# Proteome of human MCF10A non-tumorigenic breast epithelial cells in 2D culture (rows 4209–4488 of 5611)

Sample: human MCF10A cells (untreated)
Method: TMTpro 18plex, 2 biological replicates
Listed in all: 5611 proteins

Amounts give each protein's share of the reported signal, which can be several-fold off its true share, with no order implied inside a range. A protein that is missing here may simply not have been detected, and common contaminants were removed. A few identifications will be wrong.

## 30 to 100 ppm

| gene | accession | protein name |
| --- | --- | --- |
| ABHD16A | O95870 | Phosphatidylserine lipase ABHD16A |
| ABI1 | Q8IZP0 | Abl interactor 1 |
| ACSL5 | Q9ULC5 | Long-chain-fatty-acid--CoA ligase 5 |
| ACYP2 | P14621 | Acylphosphatase-2 |
| ADD3 | Q9UEY8 | Gamma-adducin |
| AGPAT3 | Q9NRZ7 | 1-acyl-sn-glycerol-3-phosphate acyltransferase gamma |
| AHDC1 | Q5TGY3 | Transcription factor Gibbin |
| AKR7A2 | O43488 | Aflatoxin B1 aldehyde reductase member 2 |
| ALG8 | Q9BVK2 | Dolichyl pyrophosphate Glc1Man9GlcNAc2 alpha-1,3-glucosyltransferase |
| AMBRA1 | Q9C0C7 | Activating molecule in BECN1-regulated autophagy protein 1 |
| ANKRD50 | Q9ULJ7 | Ankyrin repeat domain-containing protein 50 |
| ANO1 | Q5XXA6 | Anoctamin-1 |
| AP5S1 | Q9NUS5 | AP-5 complex subunit sigma-1 |
| APIP | Q96GX9 | Methylthioribulose-1-phosphate dehydratase |
| APTX | Q7Z2E3 | Aprataxin |
| AREL1 | O15033 | Apoptosis-resistant E3 ubiquitin protein ligase 1 |
| ARHGAP21 | Q5T5U3 | Rho GTPase-activating protein 21 |
| ARVCF | O00192 | Splicing regulator ARVCF |
| ATG2A | Q2TAZ0 | Autophagy-related protein 2 homolog A |
| ATG5 | Q9H1Y0 | Autophagy protein 5 |
| ATL2 | Q8NHH9 | Atlastin-2 |
| ATP11B | Q9Y2G3 | Phospholipid-transporting ATPase IF |
| ATP5F1E | P56381 | ATP synthase F(1) complex subunit epsilon, mitochondrial |
| B4GALT1 | P15291 | Beta-1,4-galactosyltransferase 1 |
| BABAM1 | Q9NWV8 | BRISC and BRCA1-A complex member 1 |
| BAP1 | Q92560 | Ubiquitin carboxyl-terminal hydrolase BAP1 |
| BCAR1 | P56945 | Breast cancer anti-estrogen resistance protein 1 |
| BCKDK | O14874 | Branched-chain alpha-ketoacid dehydrogenase kinase |
| BLTP1 | Q2LD37 | Bridge-like lipid transfer protein family member 1 |
| BLTP3B | A0JNW5 | Bridge-like lipid transfer protein family member 3B |
| BRCC3 | P46736 | Lys-63-specific deubiquitinase BRCC36 |
| BUD23 | O43709 | 18S rRNA (guanine-N(7))-methyltransferase |
| CAMK2G | Q13555 | Calcium/calmodulin-dependent protein kinase type II subunit gamma |
| CASP4 | P49662 | Caspase-4 |
| CCDC93 | Q567U6 | Coiled-coil domain-containing protein 93 |
| CCNA2 | P20248 | Cyclin-A2 |
| CCNB2 | O95067 | G2/mitotic-specific cyclin-B2 |
| CCNT1 | O60563 | Cyclin-T1 |
| CD276 | Q5ZPR3 | CD276 antigen |
| CDAN1 | Q8IWY9 | Codanin-1 |
| CDH1 | P12830 | Cadherin-1 |
| CENPV | Q7Z7K6 | Centromere protein V |
| CEP250 | Q9BV73 | Centrosome-associated protein CEP250 |
| CHAF1A | Q13111 | Chromatin assembly factor 1 subunit A |
| CHD6 | Q8TD26 | Chromodomain-helicase-DNA-binding protein 6 |
| CHEK2 | O96017 | Serine/threonine-protein kinase Chk2 |
| CLCN7 | P51798 | H(+)/Cl(-) exchange transporter 7 |
| CLIC3 | O95833 | Chloride intracellular channel protein 3 |
| CLIP2 | Q9UDT6 | CAP-Gly domain-containing linker protein 2 |
| CNKSR1 | Q969H4 | Connector enhancer of kinase suppressor of ras 1 |
| CRBN | Q96SW2 | Protein cereblon |
| CSTF2T | Q9H0L4 | Cleavage stimulation factor subunit 2 tau variant |
| CTIF | O43310 | CBP80/20-dependent translation initiation factor |
| CUTC | Q9NTM9 | Copper homeostasis protein cutC homolog |
| CYB5B | O43169 | Cytochrome b5 type B |
| DDRGK1 | Q96HY6 | DDRGK domain-containing protein 1 |
| DFFB | O76075 | DNA fragmentation factor subunit beta |
| DHX34 | Q14147 | Probable ATP-dependent RNA helicase DHX34 |
| DHX57 | Q6P158 | Putative ATP-dependent RNA helicase DHX57 |
| DIPK2A | Q8NDZ4 | Divergent protein kinase domain 2A |
| DMAC2 | Q9NW81 | Distal membrane-arm assembly complex protein 2 |
| DNAJA3 | Q96EY1 | DnaJ homolog subfamily A member 3, mitochondrial |
| DNAJC21 | Q5F1R6 | DnaJ homolog subfamily C member 21 |
| DPF2 | Q92785 | Zinc finger protein ubi-d4 |
| DPH5 | Q9H2P9 | Diphthine methyl ester synthase |
| DSCC1 | Q9BVC3 | Sister chromatid cohesion protein DCC1 |
| DTX3L | Q8TDB6 | E3 ubiquitin-protein ligase DTX3L |
| DYNLT1 | P63172 | Dynein light chain Tctex-type 1 |
| EAF1 | Q96JC9 | ELL-associated factor 1 |
| EDEM3 | Q9BZQ6 | ER degradation-enhancing alpha-mannosidase-like protein 3 |
| EMC3 | Q9P0I2 | ER membrane protein complex subunit 3 |
| ENPP1 | P22413 | Ectonucleotide pyrophosphatase/phosphodiesterase family member 1 |
| EPB41 | P11171 | Protein 4.1 |
| EXOC6 | Q8TAG9 | Exocyst complex component 6 |
| EXOG | Q9Y2C4 | Nuclease EXOG, mitochondrial |
| EXTL2 | Q9UBQ6 | Exostosin-like 2 |
| FADS1 | O60427 | Acyl-CoA (8-3)-desaturase |
| FAM136A | Q96C01 | Protein FAM136A |
| FBH1 | Q8NFZ0 | F-box DNA helicase 1 |
| FBXO3 | Q9UK99 | F-box only protein 3 |
| FEM1B | Q9UK73 | Protein fem-1 homolog B |
| FEZ2 | Q9UHY8 | Fasciculation and elongation protein zeta-2 |
| FIZ1 | Q96SL8 | Flt3-interacting zinc finger protein 1 |
| FMNL1 | O95466 | Formin-like protein 1 |
| FNDC3A | Q9Y2H6 | Fibronectin type-III domain-containing protein 3A |
| FOXK1 | P85037 | Forkhead box protein K1 |
| FXN | Q16595 | Frataxin, mitochondrial |
| GALNT1 | Q10472 | Polypeptide N-acetylgalactosaminyltransferase 1 |
| GCA | P28676 | Grancalcin |
| GCLM | P48507 | Glutamate--cysteine ligase regulatory subunit |
| GCSH | P23434 | Glycine cleavage system H protein, mitochondrial |
| GGA2 | Q9UJY4 | ADP-ribosylation factor-binding protein GGA2 |
| GGA3 | Q9NZ52 | ADP-ribosylation factor-binding protein GGA3 |
| GIT2 | Q14161 | ARF GTPase-activating protein GIT2 |
| GMEB1 | Q9Y692 | Glucocorticoid modulatory element-binding protein 1 |
| GMPR2 | Q9P2T1 | GMP reductase 2 |
| GPAA1 | O43292 | GPI-anchor transamidase component GPAA1 |
| GPX4 | P36969 | Phospholipid hydroperoxide glutathione peroxidase GPX4 |
| GTF2H2 | Q13888 | General transcription factor IIH subunit 2 |
| HAUS5 | O94927 | HAUS augmin-like complex subunit 5 |
| HLCS | P50747 | Biotin--protein ligase |
| HMGN5 | P82970 | High mobility group nucleosome-binding domain-containing protein 5 |
| IFT25 | Q9Y547 | Intraflagellar transport protein 25 homolog |
| IMP4 | Q96G21 | U3 small nucleolar ribonucleoprotein protein IMP4 |
| IRF2BP1 | Q8IU81 | Interferon regulatory factor 2-binding protein 1 |
| ISG15 | P05161 | Ubiquitin-like protein ISG15 |
| ITFG1 | Q8TB96 | T-cell immunomodulatory protein |
| ITPRIPL2 | Q3MIP1 | Inositol 1,4,5-trisphosphate receptor-interacting protein-like 2 |
| KIAA0930 | Q6ICG6 | Uncharacterized protein KIAA0930 |
| KIF15 | Q9NS87 | Kinesin-like protein KIF15 |
| KIF18A | Q8NI77 | Kinesin-like protein KIF18A |
| KLHL13 | Q9P2N7 | Kelch-like protein 13 |
| KRI1 | Q8N9T8 | Protein KRI1 homolog |
| LAMB2 | P55268 | Laminin subunit beta-2 |
| LAMTOR1 | Q6IAA8 | Ragulator complex protein LAMTOR1 |
| LEMD2 | Q8NC56 | LEM domain-containing protein 2 |
| LRR1 | Q96L50 | Leucine-rich repeat protein 1 |
| LXN | Q9BS40 | Latexin |
| MACC1 | Q6ZN28 | Metastasis-associated in colon cancer protein 1 |
| MAN1A2 | O60476 | Mannosyl-oligosaccharide 1,2-alpha-mannosidase IB |
| MAP3K2 | Q9Y2U5 | Mitogen-activated protein kinase kinase kinase 2 |
| MAP3K5 | Q99683 | Mitogen-activated protein kinase kinase kinase 5 |
| MAPKAPK3 | Q16644 | MAP kinase-activated protein kinase 3 |
| MED25 | Q71SY5 | Mediator of RNA polymerase II transcription subunit 25 |
| MED6 | O75586 | Mediator of RNA polymerase II transcription subunit 6 |
| MFN2 | O95140 | Mitofusin-2 |
| MGAT1 | P26572 | Alpha-1,3-mannosyl-glycoprotein 2-beta-N-acetylglucosaminyltransferase |
| MGAT2 | Q10469 | Alpha-1,6-mannosyl-glycoprotein 2-beta-N-acetylglucosaminyltransferase |
| MIA2 | Q96PC5 | Melanoma inhibitory activity protein 2 |
| MIB1 | Q86YT6 | E3 ubiquitin-protein ligase MIB1 |
| MICAL3 | Q7RTP6 | [F-actin]-monooxygenase MICAL3 |
| MLXIP | Q9HAP2 | MLX-interacting protein |
| MPDZ | O75970 | Multiple PDZ domain protein |
| MPG | P29372 | DNA-3-methyladenine glycosylase |
| MPHOSPH8 | Q99549 | M-phase phosphoprotein 8 |
| MT1E | P04732 | Metallothionein-1E |
| MTARC1 | Q5VT66 | Mitochondrial amidoxime-reducing component 1 |
| MTFMT | Q96DP5 | Methionyl-tRNA formyltransferase, mitochondrial |
| MTMR2 | Q13614 | Phosphatidylinositol-3,5-bisphosphate 3-phosphatase MTMR2 |
| MYO9A | B2RTY4 | Unconventional myosin-IXa |
| NADSYN1 | Q6IA69 | Glutamine-dependent NAD(+) synthetase |
| NAXD | Q8IW45 | ATP-dependent (S)-NAD(P)H-hydrate dehydratase |
| NEU1 | Q99519 | Sialidase-1 |
| NHP2 | Q9NX24 | H/ACA ribonucleoprotein complex subunit 2 |
| NME3 | Q13232 | Nucleoside diphosphate kinase 3 |
| NME6 | O75414 | Nucleoside diphosphate kinase 6 |
| NPAT | Q14207 | Protein NPAT |
| NRM | Q8IXM6 | Nurim |
| NSRP1 | Q9H0G5 | Nuclear speckle splicing regulatory protein 1 |
| NUDT12 | Q9BQG2 | NAD-capped RNA hydrolase NUDT12 |
| OARD1 | Q9Y530 | ADP-ribose glycohydrolase OARD1 |
| OSBPL10 | Q9BXB5 | Oxysterol-binding protein-related protein 10 |
| OSBPL1A | Q9BXW6 | Oxysterol-binding protein-related protein 1 |
| OSBPL5 | Q9H0X9 | Oxysterol-binding protein-related protein 5 |
| OSBPL6 | Q9BZF3 | Oxysterol-binding protein-related protein 6 |
| PAK1 | Q13153 | Serine/threonine-protein kinase PAK 1 |
| PAM16 | Q9Y3D7 | Mitochondrial import inner membrane translocase subunit TIM16 |
| PBX1 | P40424 | Pre-B-cell leukemia transcription factor 1 |
| PDCL | Q13371 | Phosducin-like protein |
| PDP1 | Q9P0J1 | [Pyruvate dehydrogenase [acetyl-transferring]]-phosphatase 1, mitochondrial |
| PDSS2 | Q86YH6 | All trans-polyprenyl-diphosphate synthase PDSS2 |
| PDXP | Q96GD0 | Chronophin |
| PGR | P06401 | Progesterone receptor |
| PHLDA1 | Q8WV24 | Pleckstrin homology-like domain family A member 1 |
| PIP4K2A | P48426 | Phosphatidylinositol 5-phosphate 4-kinase type-2 alpha |
| PISD | Q9UG56 | Phosphatidylserine decarboxylase proenzyme, mitochondrial |
| PLCD3 | Q8N3E9 | 1-phosphatidylinositol 4,5-bisphosphate phosphodiesterase delta-3 |
| PLCH1 | Q4KWH8 | 1-phosphatidylinositol 4,5-bisphosphate phosphodiesterase eta-1 |
| PLEKHA1 | Q9HB21 | Pleckstrin homology domain-containing family A member 1 |
| PLEKHM2 | Q8IWE5 | Pleckstrin homology domain-containing family M member 2 |
| POC1A | Q8NBT0 | POC1 centriolar protein homolog A |
| POLE3 | Q9NRF9 | DNA polymerase epsilon subunit 3 |
| POLG2 | Q9UHN1 | DNA polymerase subunit gamma-2 |
| POMP | Q9Y244 | Proteasome maturation protein |
| PPP2CA | P67775 | Serine/threonine-protein phosphatase 2A catalytic subunit alpha isoform |
| PPP2R5C | Q13362 | Serine/threonine-protein phosphatase 2A 56 kDa regulatory subunit gamma isoform |
| PRC1 | O43663 | Protein regulator of cytokinesis 1 |
| PRDM10 | Q9NQV6 | PR domain zinc finger protein 10 |
| PRKAG2 | Q9UGJ0 | 5'-AMP-activated protein kinase subunit gamma-2 |
| PRKD2 | Q9BZL6 | Serine/threonine-protein kinase D2 |
| PRPF18 | Q99633 | Pre-mRNA-splicing factor 18 |
| PRUNE1 | Q86TP1 | Exopolyphosphatase PRUNE1 |
| PTAR1 | Q7Z6K3 | Protein prenyltransferase alpha subunit repeat-containing protein 1 |
| PTMS | P20962 | Parathymosin |
| PTPN21 | Q16825 | Tyrosine-protein phosphatase non-receptor type 21 |
| PTPRK | Q15262 | Receptor-type tyrosine-protein phosphatase kappa |
| PXMP2 | Q9NR77 | Peroxisomal membrane protein 2 |
| PYCARD | Q9ULZ3 | Apoptosis-associated speck-like protein containing a CARD |
| RAB31 | Q13636 | Ras-related protein Rab-31 |
| RAB3C | Q96E17 | Ras-related protein Rab-3C |
| RALA | P11233 | Ras-related protein Ral-A |
| RALYL | Q86SE5 | RNA-binding Raly-like protein |
| RANBP6 | O60518 | Ran-binding protein 6 |
| RAP1A | P62834 | Ras-related protein Rap-1A |
| RASSF7 | Q02833 | Ras association domain-containing protein 7 |
| RB1CC1 | Q8TDY2 | RB1-inducible coiled-coil protein 1 |
| RBBP8NL | Q8NC74 | RBBP8 N-terminal-like protein |
| RBBP9 | O75884 | Serine hydrolase RBBP9 |
| RBM18 | Q96H35 | Probable RNA-binding protein 18 |
| RBM41 | Q96IZ5 | RNA-binding protein 41 |
| RIOX1 | Q9H6W3 | Ribosomal oxygenase 1 |
| RNF113A | O15541 | E3 ubiquitin-protein ligase RNF113A |
| RNF145 | Q96MT1 | RING finger protein 145 |
| RNF169 | Q8NCN4 | E3 ubiquitin-protein ligase RNF169 |
| RNPS1 | Q15287 | RNA-binding protein with serine-rich domain 1 |
| RPA3 | P35244 | Replication protein A 14 kDa subunit |
| RPL29 | P47914 | Large ribosomal subunit protein eL29 |
| RPS6KA4 | O75676 | Ribosomal protein S6 kinase alpha-4 |
| RRAGB | Q5VZM2 | Ras-related GTP-binding protein B |
| RRN3 | Q9NYV6 | RNA polymerase I-specific transcription initiation factor RRN3 |
| RSRC2 | Q7L4I2 | Arginine/serine-rich coiled-coil protein 2 |
| SAR1B | Q9Y6B6 | Small COPII coat GTPase SAR1B |
| SCD | O00767 | Stearoyl-CoA desaturase |
| SCML2 | Q9UQR0 | Sex comb on midleg-like protein 2 |
| SCRN2 | Q96FV2 | Secernin-2 |
| SCRN3 | Q0VDG4 | Secernin-3 |
| SDHAF2 | Q9NX18 | Succinate dehydrogenase assembly factor 2, mitochondrial |
| SF3B6 | Q9Y3B4 | Splicing factor 3B subunit 6 |
| SIN3B | O75182 | Paired amphipathic helix protein Sin3b |
| SIRT6 | Q8N6T7 | NAD-dependent protein deacylase sirtuin-6 |
| SLC25A17 | O43808 | Peroxisomal membrane protein PMP34 |
| SLC25A21 | Q9BQT8 | Mitochondrial 2-oxodicarboxylate carrier |
| SLC25A40 | Q8TBP6 | Mitochondrial glutathione transporter SLC25A40 |
| SLC27A1 | Q6PCB7 | Long-chain fatty acid transport protein 1 |
| SMARCB1 | Q12824 | SWI/SNF-related matrix-associated actin-dependent regulator of chromatin subfamily B member 1 |
| SNF8 | Q96H20 | Vacuolar-sorting protein SNF8 |
| SNIP1 | Q8TAD8 | Smad nuclear-interacting protein 1 |
| SNX19 | Q92543 | Sorting nexin-19 |
| SOWAHC | Q53LP3 | Ankyrin repeat domain-containing protein SOWAHC |
| SPAG1 | Q07617 | Sperm-associated antigen 1 |
| SPG21 | Q9NZD8 | Maspardin |
| SPTY2D1 | Q68D10 | Protein SPT2 homolog |
| SREBF1 | P36956 | Sterol regulatory element-binding protein 1 |
| STK3 | Q13188 | Serine/threonine-protein kinase 3 |
| STRN | O43815 | Striatin |
| STRN3 | Q13033 | Striatin-3 |
| STXBP5 | Q5T5C0 | Syntaxin-binding protein 5 |
| SULT1A4 | P0DMN0 | Sulfotransferase 1A4 |
| SYNE3 | Q6ZMZ3 | Nesprin-3 |
| SYVN1 | Q86TM6 | E3 ubiquitin-protein ligase synoviolin |
| TACSTD2 | P09758 | Tumor-associated calcium signal transducer 2 |
| TAP2 | Q03519 | Antigen peptide transporter 2 |
| TCEAL5 | Q5H9L2 | Transcription elongation factor A protein-like 5 |
| TDRD7 | Q8NHU6 | Tudor domain-containing protein 7 |
| TECPR2 | O15040 | Tectonin beta-propeller repeat-containing protein 2 |
| TFCP2 | Q12800 | Alpha-globin transcription factor CP2 |
| TGFB1I1 | O43294 | Transforming growth factor beta-1-induced transcript 1 protein |
| TGS1 | Q96RS0 | Trimethylguanosine synthase |
| TIMM23 | O14925 | Mitochondrial import inner membrane translocase subunit Tim23 |
| TIMM8A | O60220 | Mitochondrial import inner membrane translocase subunit Tim8 A |
| TLCD4 | Q96MV1 | TLC domain-containing protein 4 |
| TMEM147 | Q9BVK8 | BOS complex subunit TMEM147 |
| TMEM70 | Q9BUB7 | Transmembrane protein 70, mitochondrial |
| TNRC6A | Q8NDV7 | Trinucleotide repeat-containing gene 6A protein |
| TOM1L1 | O75674 | TOM1-like protein 1 |
| TOR1A | O14656 | Torsin-1A |
| TRAF6 | Q9Y4K3 | TNF receptor-associated factor 6 |
| TRAPPC10 | P48553 | Trafficking protein particle complex subunit 10 |
| TRPM4 | Q8TD43 | Transient receptor potential cation channel subfamily M member 4 |
| TSEN2 | Q8NCE0 | tRNA-splicing endonuclease subunit Sen2 |
| TSEN54 | Q7Z6J9 | tRNA-splicing endonuclease subunit Sen54 |
| TSPYL1 | Q9H0U9 | Testis-specific Y-encoded-like protein 1 |
| TTC13 | Q8NBP0 | Tetratricopeptide repeat protein 13 |
| TUBB4B | P68371 | Tubulin beta-4B chain |
| TUBGCP5 | Q96RT8 | Gamma-tubulin complex component 5 |
| TUT7 | Q5VYS8 | Terminal uridylyltransferase 7 |
| TXN2 | Q99757 | Thioredoxin, mitochondrial |
| TXNDC15 | Q96J42 | Thioredoxin domain-containing protein 15 |
| UBE2C | O00762 | Ubiquitin-conjugating enzyme E2 C |
| UBE2Z | Q9H832 | Ubiquitin-conjugating enzyme E2 Z |
| URI1 | O94763 | Unconventional prefoldin RPB5 interactor 1 |
| VPS54 | Q9P1Q0 | Vacuolar protein sorting-associated protein 54 |
| WDR72 | Q3MJ13 | WD repeat-containing protein 72 |
| WLS | Q5T9L3 | Protein wntless homolog |
| WWC3 | Q9ULE0 | Protein WWC3 |
| WWP1 | Q9H0M0 | NEDD4-like E3 ubiquitin-protein ligase WWP1 |
| YJU2 | Q9BW85 | Splicing factor YJU2 |
| ZHX1 | Q9UKY1 | Zinc fingers and homeoboxes protein 1 |
| ZNF609 | O15014 | Zinc finger protein 609 |
| ZWILCH | Q9H900 | Protein zwilch homolog |